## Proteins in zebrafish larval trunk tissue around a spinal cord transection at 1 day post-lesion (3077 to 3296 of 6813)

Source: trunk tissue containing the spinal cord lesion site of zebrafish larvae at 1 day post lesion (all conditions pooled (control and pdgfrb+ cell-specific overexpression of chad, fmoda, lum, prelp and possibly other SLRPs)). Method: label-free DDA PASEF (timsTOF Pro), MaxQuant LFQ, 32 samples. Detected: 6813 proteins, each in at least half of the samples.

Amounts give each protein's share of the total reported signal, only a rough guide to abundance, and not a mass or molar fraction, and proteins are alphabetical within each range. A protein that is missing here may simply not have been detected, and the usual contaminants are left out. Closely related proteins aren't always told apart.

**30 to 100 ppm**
Symbol	Protein name
A0A2R8PX39	Dynamin-type G domain-containing protein
A0A2R8Q2A4	Ion_trans domain-containing protein
A0A2R8QB14	Uncharacterized protein
abhd16a	Alpha/beta hydrolase domain-containing protein 16A
abhd17ab	Abhydrolase domain-containing 17A, depalmitoylase b
abi1a	Abl-interactor 1a
acanb	Aggrecan b
acbd7	Acyl-CoA-binding domain-containing 7
acot13	Acyl-CoA thioesterase 13
actr10	Actin-related protein 10
adar	Adenosine deaminase RNA-specific
agpat5	1-acylglycerol-3-phosphate O-acyltransferase 5 (lysophosphatidic acid acyltransferase, epsilon)
agxt2	Alanine--glyoxylate aminotransferase 2
aim1a	Crystallin beta-gamma domain-containing 1a
ak3	GTP:AMP phosphotransferase AK3, mitochondrial
ank1b	Ankyrin 1, erythrocytic b
ankrd1a	Ankyrin repeat domain 1a (cardiac muscle)
apip	Methylthioribulose-1-phosphate dehydratase
appl1	HESX homeobox 1
aprt	Adenine phosphoribosyltransferase
arfip2b	FH2 domain-containing 3
arhgap1	Rho GTPase-activating protein 1
arhgap17a	Rho GTPase-activating protein 17a
arl6ip5b	PRA1 family protein
arl8bb	ADP-ribosylation factor-like 8Bb
as3mt	Arsenite methyltransferase
asph	Aspartate beta-hydroxylase
atf7ip	Activating transcription factor 7-interacting protein 1
atp1b2a	Sodium/potassium-transporting ATPase subunit beta
bcar1	BCAR1 scaffold protein, Cas family member
bdh1	3-hydroxybutyrate dehydrogenase, type 1
bin2b	Bridging integrator 2b
BX571768.1	Calcium/calmodulin-dependent protein kinase Ib
bysl	Bystin-like
camk2d2	Calcium/calmodulin-dependent protein kinase type II delta 2 chain
cbr1	Carbonyl reductase 1
ccdc25	Coiled-coil domain-containing protein 25
cdc37	Hsp90 chaperone protein kinase-targeting subunit
cdc42bpb	Non-specific serine/threonine protein kinase
cdc73	Cdc73 protein
cercam	Cerebral endothelial cell adhesion molecule
cfi	Peptidase S1 domain-containing protein
chordc1	Cysteine and histidine-rich domain-containing protein 1
cilp2	Cartilage intermediate layer protein 2
clic2	Chloride intracellular channel protein
clip1a	CAP-GLY domain-containing linker protein 1a
cltb	Clathrin light chain
cnn1b	Calponin
cnot8	Poly(A)-specific ribonuclease
commd3	COMM domain-containing protein 3
commd7	COMM domain-containing 7
coq10b	Coenzyme Q-binding protein COQ10 homolog B, mitochondrial
coq3	Ubiquinone biosynthesis O-methyltransferase, mitochondrial
cpox	Coproporphyrinogen oxidase
cpsf2	Cleavage and polyadenylation specificity factor subunit 2
cpsf3	Cleavage and polyadenylation-specific factor 3
CR847496.2	
csrp1b	Cysteine and glycine-rich protein 1b
dctn3	Dynactin 3 (P22)
ddrgk1	DDRGK domain-containing protein 1
ddx23	RNA helicase
dhps	Deoxyhypusine synthase
dhrs11b.2	Dehydrogenase/reductase SDR family member 11
dnajc7	DnaJ (Hsp40) homolog, subfamily C, member 7
dnm1a	Dynamin GTPase
dnmt3ba	DNA (cytosine-5-)-methyltransferase
eif4g2a	Eukaryotic translation initiation factor 4, gamma 2a
eif4g2b	Eukaryotic translation initiation factor 4, gamma 2b
elavl4	ELAV-like protein
emc8	Cox4 neighbor
entpd5b	Ectonucleoside triphosphate diphosphohydrolase 5b
ep400	E1A-binding protein p400
ephx5	Epoxide hydrolase 5
etnppl	Ethanolamine-phosphate phospho-lyase
f10	Coagulation factor X
fam114a1	Family with sequence similarity 114 member A1
fam3a	FAM3 metabolism-regulating-signaling molecule A
fat1a	FAT atypical cadherin 1a
fcho2	F-BAR domain only protein 2
ftr82	FinTRIM family, member 82
ftr83	FinTRIM family, member 83
fyco1a	FYVE and coiled-coil domain autophagy adaptor 1a
ggps1	Geranylgeranyl diphosphate synthase 1
gmppab	Mannose-1-phosphate guanylyltransferase regulatory subunit alpha-B
gna14	Guanine nucleotide-binding protein (G protein), alpha 14
gnb4b	Guanine nucleotide-binding protein (G protein), beta polypeptide 4b
golga4	Golgin A4
gorasp2	Golgi reassembly-stacking protein 2
gsk3ab	[Tau protein] kinase
gss	Glutathione synthetase
hace1	E3 ubiquitin-protein ligase HACE1
hdac8	Phosphorylase b kinase regulatory subunit
hebp2	Heme-binding protein 2
helz	Probable helicase with zinc finger domain
hgh1	Protein HGH1 homolog
hmox1a	Heme oxygenase
hnmt	Histamine N-methyltransferase
igf2bp2b	Insulin-like growth factor 2 mRNA-binding protein 2b
imp3	IMP U3 small nucleolar ribonucleoprotein 3
irf2bp1	Interferon regulatory factor 2-binding protein 1
itgae.2	Integrin, alpha E, tandem duplicate 2
kctd12.2	Potassium channel tetramerisation domain-containing 12.2
klhl41a	Kelch-like protein 41a
kmt2d	[Histone H3]-lysine(4) N-trimethyltransferase
kyat3	Kynurenine--oxoglutarate transaminase 3
lamtor2	Ragulator complex protein LAMTOR2
larp1	La ribonucleoprotein 1, translational regulator
larp6	La ribonucleoprotein 6, translational regulator a
LOC100536352	URB1 ribosome biogenesis homolog
LOC559490	Tubulin polymerization-promoting protein family member 3
lrp1aa	Low density lipoprotein receptor-related protein 1Aa
lsm12a	Protein LSM12 homolog A
macrod2	Mono-ADP ribosylhydrolase 2
map4k4	Mitogen-activated protein kinase kinase kinase kinase 4
mapk12	Mitogen-activated protein kinase 12
mapkapk2a	Non-specific serine/threonine protein kinase
mdn1	Midasin
mix23	Protein MIX23
mreg	Melanoregulin
mrpl13	Mitochondrial ribosomal protein L13
mrpl2	Mitochondrial ribosomal protein L2
mrpl32	Mitochondrial ribosomal protein L32
mrps10	Small ribosomal subunit protein uS10m
mrps16	Mitochondrial ribosomal protein S16
mrps23	Mitochondrial ribosomal protein S23
mrps25	Mitochondrial ribosomal protein S25
mrps36	Mitochondrial ribosomal protein S36
msi1	Musashi RNA-binding protein 1
naalad2	N-acetylated alpha-linked acidic dipeptidase 2
ncoa5	Nuclear receptor coactivator 5
nefma	160 kDa neurofilament protein
nfx1	Si:dkey-10f23.2
nle1	Notchless protein homolog 1
nmt2	Glycylpeptide N-tetradecanoyltransferase 2
nol6	Nucleolar protein 6
nradd	Neurotrophin receptor-associated death domain
nup153	Nucleoporin 153
nup62l	Nucleoporin 62-like
oxct1b	Succinyl-CoA:3-ketoacid-coenzyme A transferase
p3h4	Prolyl 3-hydroxylase family member 4 (inactive)
pak1ip1	p21-activated protein kinase-interacting protein 1-like
patl1	Protein PAT1 homolog 1
pbrm1l	Polybromo 1,-like
pdp1	Pyruvate dehyrogenase phosphatase catalytic subunit 1
phf5a	PHD finger protein 5A
pla2g15	Phospholipase A2, group XV
polb	DNA polymerase beta
poldip2	Polymerase (DNA-directed), delta-interacting protein 2
polr1c	DNA-directed RNA polymerases I and III subunit RPAC1
ppil4	Peptidyl-prolyl cis-trans isomerase
ppp1r14bb	Ppp1r14b protein
ppp3cca	Serine/threonine-protein phosphatase
ppp4r2a	Serine/threonine-protein phosphatase 4 regulatory subunit 2-A
prkar1ab	Protein kinase, cAMP-dependent, regulatory, type I, alpha (tissue-specific extinguisher 1) b
pwp1	PWP1 homolog, endonuclein
rab1bb	RAB1B, member RAS oncogene family b
rab24	RAB24, member RAS oncogene family
rbm17	Splicing factor 45
rbmx	RNA-binding motif protein, X chromosome
riox1	Ribosomal oxygenase 1
rock1	Rho-associated protein kinase
rpz2	Rapunzel 2
rpz5	Rapunzel 5
sccpdhb	Saccharopine dehydrogenase b
si:ch1073-111c8.3	
si:ch211-165e15.1	
si:ch211-204c21.1	
si:ch211-253h3.1	ABR activator of RhoGEF and GTPase
si:ch211-270n8.1	Si:ch211-270n8.1
si:ch211-276i12.7	SCY1-like, kinase-like 1
si:ch73-18b11.1	
si:dkey-21e2.15	Si:dkey-21e2.15
si:dkey-23p11.2	WASH complex subunit 4
si:dkey-251i10.3	Si:dkey-251i10.3
si:dkey-253d23.12	NLR family CARD domain-containing 7
si:dkey-5n18.1	Si:dkey-5n18.1
sin3ab	SIN3 transcription regulator family member Ab
slc4a1a	Anion exchange protein
smarce1	SWI/SNF-related, matrix-associated, actin-dependent regulator of chromatin, subfamily e, member 1
snap91b	Synaptosome-associated protein 91b
snrpa	U1 small nuclear ribonucleoprotein A
snrpc	U1 small nuclear ribonucleoprotein C
snx4	Sorting nexin 4
sparc	
srpk1b	SRSF protein kinase 1b
stag1b	Stromal antigen 1b
stim1a	Stromal interaction molecule 1a
stmn1a	Stathmin
stx7l	Syntaxin 7-like
tax1bp1b	Tax1-binding protein 1 homolog B
tbk1	TANK-binding kinase 1
tcn2	Transcobalamin II
tegt	Testis-enhanced gene transcript (BAX inhibitor 1)
tfcp2	Transcription factor CP2
tfr1b	Transferrin receptor 1b
timm23	Mitochondrial import inner membrane translocase subunit Tim23
tle3b/tle3a	Transducin-like enhancer protein 3-B
tomm20b	Mitochondrial import receptor subunit TOM20 homolog B
tor1	Torsin
tpd52l2a	Tpd52-like 2a
tpm1	Tropomyosin 1 (Alpha)
tprg1	Tumor protein p63-regulated 1
trappc3	Trafficking protein particle complex subunit
trappc4	Trafficking protein particle complex subunit
trim35-28	Tripartite motif-containing 35-28
tsta3	GDP-4-keto-6-deoxy-D-mannose-3,5-epimerase-4-reductase
ube4b	Ubiquitination factor E4B, UFD2 homolog (S. cerevisiae)
ubr5	Ubiquitin protein ligase E3 component n-recognin 5
uqcc1	Ubiquinol-cytochrome c reductase complex assembly factor 1
utp15	U3 small nucleolar RNA-associated protein 15 homolog
vti1b	Vesicle transport through interaction with t-SNAREs 1B
wdfy3	WD repeat and FYVE domain-containing 3
wdr26	WD repeat-containing protein 26
xab2	Similar to Xab2 protein
xrn1	5-3 exoribonuclease 1
zc3h7a	Zinc finger CCCH-type-containing 7A
zgc:100918	Ras-related protein rab7-like
zgc:153039	Solute carrier family 12 member 9
zgc:158234	PAX3 and PAX7-binding protein 1
zgc:63831	Cathepsin D